Title: B4FAD9 – UTP--glucose-1-phosphate uridylyltransferase in Zea mays

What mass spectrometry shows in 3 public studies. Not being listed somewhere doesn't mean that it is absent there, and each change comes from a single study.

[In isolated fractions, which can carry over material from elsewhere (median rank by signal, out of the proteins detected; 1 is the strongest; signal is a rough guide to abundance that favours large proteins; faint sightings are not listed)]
  leaf, depleted of abundant proteins; #26 of 2100 (1 study)
  root apoplast, apoplastic fluid; #34 of 1200 (1 study)
  root, soluble fraction; #230 of 1100 (1 study)